# TGGT1_263530 (putative chaperonin), Toxoplasma gondii

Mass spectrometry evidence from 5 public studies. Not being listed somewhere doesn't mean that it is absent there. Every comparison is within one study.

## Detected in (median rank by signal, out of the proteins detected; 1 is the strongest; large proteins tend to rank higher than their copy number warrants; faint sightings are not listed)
• tachyzoites; rank 440 of 4400 (3 studies, 310 to 810)
• cultured cells; rank 570 of 2600 (1 study)

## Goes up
• Toxoplasma gondii infection vs uninfected — cultured human cells — quantified only in infected (n=6)